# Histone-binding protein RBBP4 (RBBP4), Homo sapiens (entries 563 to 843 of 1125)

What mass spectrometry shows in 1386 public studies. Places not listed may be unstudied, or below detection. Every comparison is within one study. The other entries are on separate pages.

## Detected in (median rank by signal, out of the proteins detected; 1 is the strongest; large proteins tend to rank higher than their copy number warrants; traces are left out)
- mitral valve	#1100 of 3000 (1 study)
- endometrial organoids	#640 of 1100 (1 study)
- OSU-CLL cells	#570 of 840 (1 study)
- nasal epithelium ALI culture	#1300 of 4300 (1 study)
- exocrine pancreas	#1500 of 5800 (2 studies, 1000 to 2000)
- T47D cells	#1300 of 4300 (8 studies, middle half 1100 to 1800)
- retina	#1300 of 4100 (2 studies, 1100 to 1500)
- nasal epithelium ALI culture (Homo sapiens with Severe acute respiratory syndrome coronavirus 2)	#1300 of 4300 (1 study)
- SNU-423 cells	#1700 of 6600 (1 study)
- cancer-associated fibroblasts	#1700 of 6700 (2 studies, 350 to 3000)
- Ishikawa cells	#1500 of 5400 (2 studies, 400 to 2600)
- trophectoderm stem cells	#1100 of 3000 (1 study)
- thyroid	#930 of 2100 (2 studies, 660 to 1200)
- pancreas	#1400 of 4400 (4 studies, 810 to 2300)
- 3D bone model	#1200 of 3300 (1 study)
- MDA-MB-415 cells	#1300 of 4000 (1 study)
- SK-MEL-147 cells	#1900 of 8000 (1 study)
- transplanted colon organoids	#1400 of 4700 (1 study)
- AGS cells	#1500 of 5300 (3 studies, 470 to 1600)
- N/TERT-1 keratinocytes	#1700 of 6900 (1 study)
- OE19 cells	#1200 of 3200 (1 study)
- spleen	#1200 of 3200 (1 study)
- ovary	#1300 of 3600 (2 studies, 980 to 1500)
- meibomian gland carcinoma cells	#1300 of 3800 (1 study)
- sonicate fluid	#1100 of 2700 (1 study)
- cardiac organoids	#1500 of 5000 (2 studies, 760 to 2200)
- oral squamous cell carcinoma tissue	#870 of 1700 (1 study)
- fibroblastic foci	#1100 of 2700 (1 study)
- Huh7 cells (Homo sapiens with SARS coronavirus)	#1700 of 6500 (1 study)
- fibroblasts (Homo sapiens with human cytomegalovirus)	#1700 of 6600 (1 study)
- HFF-1 cells (Homo sapiens with Human betaherpesvirus 5)	#1500 of 5100 (1 study)
- aortic valve	#1300 of 3800 (1 study)
- podocytes	#1100 of 2700 (2 studies, 520 to 1700)
- primary hepatocytes	#1600 of 5400 (2 studies, 1500 to 1600)
- stem cell-derived cardiomyocyte aggregates	#1300 of 4000 (1 study)
- JSQ-3 cells	#1200 of 3300 (1 study)
- skin fibroblasts	#1400 of 4100 (9 studies, middle half 1100 to 1500)
- colorectal adenoma	#1600 of 5200 (2 studies, 880 to 2300)
- foreskin fibroblasts	#1200 of 3000 (3 studies, 830 to 2100)
- PL45 cells	#1100 of 2500 (1 study)
- pericytes (Homo sapiens with Human immunodeficiency virus 1 with Severe acute respiratory syndrome coronavirus 2)	#1800 of 6500 (1 study)
- macrophages	#1400 of 3900 (1 study)
- tumor	#1700 of 6200 (1 study)
- myotubes	#1300 of 3700 (2 studies, 1100 to 1500)
- liver metastasis	#1800 of 7000 (1 study)
- visceral adipose tissue	#990 of 2000 (2 studies, 880 to 1100)
- proximal tubular epithelial cells	#1800 of 6400 (1 study)
- Hs 578T cells	#1700 of 5600 (2 studies, 880 to 2400)
- tumor interstitial fluid	#1000 of 2200 (1 study)
- H292 cells	#910 of 1700 (1 study)
- NB1 cells	#2000 of 8300 (2 studies, 460 to 3600)
- bone marrow plasma cells	#1600 of 4900 (2 studies, 800 to 2300)
- prostate tumor xenograft	#860 of 1500 (1 study)
- astrocytes (Homo sapiens with Human immunodeficiency virus 1 with Severe acute respiratory syndrome coronavirus 2)	#1700 of 5600 (1 study)
- myoblasts	#1300 of 3400 (1 study)
- pleura	#1700 of 5500 (1 study)
- lung alveoli	#930 of 1700 (1 study)
- HFFF2 cells	#1900 of 6700 (1 study)
- dermal fibroblasts	#1700 of 5700 (9 studies, middle half 1400 to 2400)
- kidney	#1300 of 3100 (6 studies, 630 to 1900)
- urothelial tumor cells	#1400 of 3700 (1 study)
- jejunal enteroids	#1900 of 6700 (1 study)
- trophoblast stem cells	#1500 of 4400 (1 study)
- brown adipocytes	#1300 of 3100 (1 study)
- PANC-1 and stellate cell co-culture	#1100 of 2200 (1 study)
- cerebellum	#1400 of 3500 (4 studies, 1300 to 1500)
- pancreatic duct-like organoids	#1700 of 5200 (2 studies, 1500 to 1900)
- left ventricle	#1800 of 6100 (2 studies, 1200 to 2500)
- myoblasts (Homo sapiens with Zika virus)	#1300 of 3300 (1 study)
- Huh7 cells (Homo sapiens with MERS coronavirus)	#2000 of 6900 (1 study)
- SK-N-SH cells (Homo sapiens with Severe acute respiratory syndrome coronavirus 2)	#1600 of 4600 (1 study)
- SUIT-2.028 cells	#990 of 1700 (1 study)
- dermal microvascular endothelial cells	#2000 of 6700 (2 studies, 750 to 3100)
- cardiac fibroblasts	#1200 of 2400 (1 study)
- white matter	#1700 of 5200 (2 studies, 1300 to 2100)
- A549 cells (Homo sapiens with Severe acute respiratory syndrome coronavirus 2)	#1500 of 4100 (4 studies, 870 to 2100)
- THP-1 macrophages (Homo sapiens with Vaccinia virus)	#2000 of 7200 (1 study)
- alveoli	#900 of 1400 (1 study)
- HCC1937 cells	#1500 of 4100 (1 study)
- femoral artery	#1500 of 3600 (1 study)
- liver spheroids	#1900 of 5900 (1 study)
- lung airway cells	#940 of 1500 (1 study)
- metastatic pancreatic ductal adenocarcinoma tumor	#2100 of 7000 (1 study)
- pancreatic neuroendocrine neoplasm	#2100 of 7000 (1 study)
- HUVEC	#1900 of 6000 (5 studies, 500 to 2600)
- WM239A cells	#2100 of 7200 (1 study)
- bone marrow leukemic blasts	#1200 of 2200 (1 study)
- melanoma	#2000 of 6100 (2 studies, 840 to 3100)
- adipose tissue mast cells	#1400 of 3000 (1 study)
- Panc 10.05 cells	#1900 of 5500 (1 study)
- ocular surface	#1000 of 1600 (1 study)
- A549 cells (Homo sapiens with Influenza A virus)	#2100 of 7100 (4 studies, 500 to 3100)
- ovarian clear cell carcinoma cells	#2000 of 6100 (1 study)
- OCI-Ly1 cells	#2300 of 7900 (1 study)
- cerebral cortex	#1700 of 4700 (4 studies, 260 to 3300)
- anus	#1300 of 2600 (1 study)
- trigeminal ganglion	#1200 of 2300 (1 study)
- pancreatic tumor stroma	#1100 of 1900 (1 study)
- limbal epithelial stem cells	#1600 of 4100 (1 study)
- SiHa cells (Homo sapiens with Human papillomavirus type 16)	#1600 of 3900 (1 study)
- synovial fibroblasts	#2000 of 6000 (1 study)
- A549 cells (Homo sapiens with Human adenovirus C serotype 5)	#2000 of 5600 (1 study)
- right atrial appendage	#1600 of 3900 (1 study)
- myospheres	#1300 of 2500 (1 study)
- placenta barrier model	#2200 of 7000 (1 study)
- bone marrow mesenchymal stromal cells	#2000 of 5800 (1 study)
- astrocytes (Homo sapiens with Severe acute respiratory syndrome coronavirus 2)	#2000 of 5600 (1 study)
- esophageal epithelium	#1300 of 2500 (1 study)
- BT-20 cells	#2100 of 6000 (2 studies, 1600 to 2500)
- hepatic progenitor cells	#1500 of 3400 (1 study)
- HFF cells infected with parasites (Toxoplasma gondii with Homo sapiens)	#1700 of 4000 (1 study)
- fibroblasts	#1800 of 4700 (5 studies, 200 to 4000)
- teratoma	#1600 of 3400 (1 study)
- urothelial tumoroids	#1700 of 3800 (1 study)
- SW1990 cells	#2300 of 7000 (1 study)
- pericytes	#2200 of 6500 (1 study)
- middle temporal gyrus	#1500 of 3200 (1 study)
- HaCaT cells (Homo sapiens with Human alphaherpesvirus 1)	#2100 of 5800 (1 study)
- iPSC-derived retinal pigment epithelium	#2400 of 7600 (1 study)
- sputum	#1400 of 2600 (1 study)
- midbrain organoids	#1800 of 4400 (2 studies, 250 to 3400)
- heart	#1800 of 4200 (3 studies, 1700 to 1900)
- sensorimotor cortex	#1600 of 3200 (1 study)
- pancreatic islets	#1900 of 4700 (3 studies, 1000 to 2400)
- synovial membrane	#2300 of 7000 (1 study)
- subcutaneous adipose tissue	#1700 of 3900 (3 studies, 1000 to 2500)
- glomerulus	#1500 of 2900 (2 studies, 870 to 2100)
- MRC-5 cells	#1900 of 4700 (2 studies, 550 to 3300)
- iPSC-derived neuronal cells	#2500 of 7600 (1 study)
- GSC456 glioblastoma stem cells	#2400 of 7000 (1 study)
- HepaRG cells	#1400 of 2300 (2 studies, 1200 to 1500)
- olfactory neuroepithelial cells	#1500 of 2900 (1 study)
- cultured breast cell line	#2400 of 6900 (1 study)
- SNU-C5 cells (Homo sapiens with Escherichia coli)	#2700 of 9100 (1 study)
- NCI-H1568 cells	#2400 of 7200 (1 study)
- H1792 cells	#1500 of 2900 (1 study)
- liver	#2000 of 4700 (19 studies, middle half 1500 to 2800)
- kidney tubular epithelial cells	#2800 of 9200 (1 study)
- SW480 and SW620 cells	#1800 of 3700 (1 study)
- iPSC-derived cardioids	#2000 of 4600 (1 study)
- jejunal enterocytes	#2300 of 6200 (1 study)
- premotor cortex	#1800 of 3700 (1 study)
- lymph node	#1300 of 2000 (1 study)
- astrocytes	#1900 of 4000 (2 studies, 1400 to 2300)
- BxPC-3 cells	#1700 of 3300 (3 studies, 550 to 1700)
- jejunal mucosa	#2400 of 6400 (1 study)
- colon	#2000 of 4300 (8 studies, middle half 1300 to 2300)
- UMRC-2 cells	#1500 of 2400 (1 study)
- HCA2 fibroblasts	#1300 of 2000 (1 study)
- SNU-C5 cells	#2700 of 8000 (1 study)
- MEL202 R625G-DEG cells	#2700 of 7900 (1 study)
- parietal cortex	#1800 of 3700 (1 study)
- anterior lens capsule	#2200 of 5500 (1 study)
- colon submucosa/wall	#1700 of 3000 (1 study)
- skeletal muscle myotubes	#1800 of 3400 (2 studies, 1300 to 2200)
- endothelial cells	#2000 of 4300 (1 study)
- HK-2 cells (Homo sapiens with Severe acute respiratory syndrome coronavirus 2)	#2000 of 4300 (1 study)
- hippocampus	#2000 of 4100 (2 studies, 1500 to 2400)
- HFFF-TERT fibroblasts (Homo sapiens with human cytomegalovirus)	#2300 of 5800 (1 study)
- hepatocyte spheroids	#1700 of 3200 (3 studies, 1500 to 2100)
- bone marrow stromal stem cells	#1900 of 3700 (1 study)
- KMS-34 cells	#2100 of 4700 (1 study)
- substantia nigra	#2200 of 5200 (1 study)
- colorectal cancer organoids	#2400 of 6200 (3 studies, 240 to 3900)
- left ventricle myocardium	#1600 of 2700 (1 study)
- adipocytes	#1900 of 3700 (2 studies, 1700 to 2100)
- temporal cortex	#2200 of 4800 (2 studies, 1900 to 2400)
- dorsolateral prefrontal cortex	#1700 of 2800 (1 study)
- hepatic stellate cells	#2500 of 6400 (1 study)
- adrenal gland	#2400 of 5600 (2 studies, 1200 to 3600)
- left atrium	#2300 of 5300 (1 study)
- Purkinje cells	#1900 of 3400 (1 study)
- colon goblet cells	#2600 of 6800 (1 study)
- iPSC-derived endothelial cells	#2600 of 6700 (1 study)
- occipital cortex	#2000 of 3800 (1 study)
- skin mast cells	#1700 of 2900 (1 study)
- triple-negative breast cancer cells	#1500 of 2300 (1 study)
- cervical squamous cell carcinoma cells	#2600 of 6300 (1 study)
- placental villi	#1800 of 3200 (1 study)
- osteoblasts	#2700 of 7100 (1 study)
- bone marrow mesenchymal stem cells	#2400 of 5500 (2 studies, 2100 to 2700)
- hepatocyte-like cells	#1900 of 3300 (1 study)
- stratum corneum	#1900 of 3500 (1 study)
- medulla oblongata	#1800 of 2900 (1 study)
- HFFF-TERT fibroblasts (Homo sapiens with Vaccinia virus)	#2700 of 6900 (2 studies, 2000 to 3400)
- adrenal medulla	#1600 of 2400 (1 study)
- iPSC-derived neural cells	#3000 of 8300 (1 study)
- prostate	#1700 of 2500 (3 studies, 1300 to 1700)
- T2 cells	#2300 of 4700 (1 study)
- right ventricle myocardium	#1700 of 2600 (1 study)
- VL-17A cells	#2600 of 6100 (1 study)
- frontal cortex	#2100 of 4100 (3 studies, 1700 to 3400)
- HFFF-TERT fibroblasts	#2800 of 6900 (2 studies, 2000 to 3500)
- motor cortex	#1900 of 3000 (1 study)
- CHME3 cells	#2100 of 3800 (1 study)
- HFFF-TERT fibroblasts (Homo sapiens with Human betaherpesvirus 5)	#2900 of 7000 (2 studies, 2400 to 3400)
- SGBS preadipocytes	#1700 of 2600 (1 study)
- brain	#2500 of 5100 (1 study)
- meninges	#1700 of 2400 (1 study)
- hepatocytes	#2300 of 4300 (6 studies, 1700 to 2700)
- MCF7 and T47D cells	#3000 of 7400 (1 study)
- epidermis of skin equivalent	#2100 of 3700 (1 study)
- luminal progenitor cells	#2700 of 5800 (1 study)
- MDA-MB-231-LM2 cells	#2600 of 5600 (1 study)
- aortic smooth muscle cells	#2600 of 5300 (1 study)
- testis	#2700 of 5700 (1 study)
- placental villi (Homo sapiens with Zika virus)	#2000 of 3200 (1 study)
- soleus muscle	#2200 of 3600 (1 study)
- 1BR3-hTERT cells	#3100 of 7400 (1 study)
- sperm	#3000 of 6800 (2 studies, 2900 to 3100)
- MRC-5 cells (Homo sapiens with Simian adenovirus Y25 with Severe acute respiratory syndrome coronavirus 2)	#2900 of 5900 (1 study)
- KBM-7 cells	#3300 of 7500 (1 study)
- JJN-3 cells	#3600 of 8400 (1 study)
- right atrium	#2900 of 5200 (2 studies, 2200 to 3600)
- induced hepatocytes	#3100 of 5900 (1 study)
- A549 cells (Homo sapiens with Simian adenovirus Y25 with Severe acute respiratory syndrome coronavirus 2)	#3300 of 6400 (1 study)
- brainstem	#2700 of 4000 (1 study)
- myocardium	#3300 of 6000 (1 study)
- retinal pigment epithelium	#3800 of 7100 (1 study)
- kidney cortex	#3700 of 6200 (1 study)
- fibroblasts (Homo sapiens with Murine respirovirus)	#4100 of 7300 (1 study)
- interventricular septum	#3600 of 5400 (1 study)
- prefrontal cortex	#4500 of 8500 (1 study)
- LM2 cells	#4200 of 7400 (1 study)
- patient-derived tumoroids	#4000 of 6600 (1 study)
- fibroblasts (Homo sapiens with Human betaherpesvirus 5)	#4100 of 6900 (1 study)
- NCI-H929 cells	#4600 of 8500 (1 study)
- KM12L4a cells	#3800 of 5600 (1 study)

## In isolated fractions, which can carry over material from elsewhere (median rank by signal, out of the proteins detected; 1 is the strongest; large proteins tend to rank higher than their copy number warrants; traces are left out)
- BEAS-2B cells, nucleus	#35 of 3600 (1 study)
- IMR-90 cells, soluble fraction	#63 of 7100 (1 study)
- 1411H cells, culture medium	#46 of 990 (1 study)
- KBM-7 cells, chromatin	#85 of 3200 (1 study)
- MDS-L cells, nucleus	#84 of 2400 (1 study)
- naive pluripotent stem cells, chromatin	#140 of 5600 (1 study)
- SU-DHL-5 cells, chromatin	#120 of 3400 (1 study)
- HCT116 cells, cytoplasm	#120 of 3200 (1 study)
- REH cells, nucleus	#85 of 1400 (1 study)
- HEK293 cells, nucleoplasm	#140 of 3700 (2 studies, 68 to 220)
- fetal cortex cerebroids, cellular CHAPS-soluble fraction	#140 of 2700 (1 study)
- MHCC97L cells, extracellular vesicles	#100 of 1500 (1 study)
- U2OS cells, nucleus	#110 of 1600 (1 study)
- IMR-90 cells, insoluble fraction	#240 of 7300 (1 study)
- HD-MB03 cells, nucleus	#130 of 2200 (1 study)
- MHCCLM3 cells, extracellular vesicles	#110 of 1500 (1 study)
- AC16 cells, extracellular vesicles	#140 of 2000 (1 study)
- NGP cells, plasma membrane	#240 of 5500 (1 study)
- U2OS cells, microtubule-enriched residue	#170 of 2800 (1 study)
- HEK293 cells, polysome fractions 9-10	#180 of 2900 (1 study)
- WI-26 fibroblasts, culture medium	#150 of 2000 (1 study)
- HL-60 cells, nucleus	#140 of 1600 (2 studies, 35 to 240)
- brain microvascular endothelial cells, culture medium	#150 of 1700 (1 study)
- MIHA cells, extracellular vesicles	#150 of 1800 (1 study)
- HEK293 cells, Sarkosyl-soluble fraction	#210 of 3300 (1 study)
- NCI-H2081 cells, culture medium	#140 of 1400 (1 study)
- HEK293 cells, nucleus	#140 of 1200 (1 study)
- MCF-7 cells, culture medium	#96 of 580 (1 study)
- breast cancer cell lines, culture medium	#150 of 1500 (1 study)
- glioblastoma cells, culture medium	#200 of 2300 (2 studies, 150 to 240)
- MDA-MB-231 cells, nucleus	#280 of 4600 (1 study)
- Jurkat cells, nucleus	#180 of 1900 (1 study)
- coronary artery endothelial cells, nucleus	#150 of 1200 (1 study)
- pancreatic ductal adenocarcinoma cells, secretome	#240 of 3100 (1 study)
- HEK293T cells, microsomes	#350 of 6400 (1 study)
- HEK293 cells, chromatin	#300 of 4500 (1 study)
- RKO cells, culture medium	#210 of 2200 (1 study)
- LS1034 cells, culture medium	#340 of 5700 (1 study)
- HEK293F cells, nucleus	#330 of 5100 (1 study)
- SH-SY5Y cells, extracellular neuromelanin-like granules	#200 of 1900 (1 study)
- pancreatic cancer cell lines, nucleus	#250 of 2800 (1 study)
- Huh7 cells, culture medium	#180 of 1400 (1 study)
- MCF7 cells, nucleus	#160 of 980 (1 study)
- neuroblastoma tumoroids, culture medium	#180 of 1200 (1 study)
- MHCC97L cells, culture medium	#170 of 1100 (1 study)
- tumoroids, culture medium	#140 of 760 (1 study)
- HEK293T cells, culture medium	#200 of 1600 (1 study)
- A549 cells, nucleus	#210 of 1500 (1 study)
- NB-19 cells, culture medium	#150 of 750 (1 study)
- HCT116 cells, culture medium	#270 of 2400 (2 studies, 160 to 370)
- MIA PaCa-2 cells, membranes	#260 of 2300 (1 study)
- A431 cells, culture medium	#190 of 1100 (1 study)
- prostate cancer cells, culture medium	#330 of 3600 (2 studies, 120 to 550)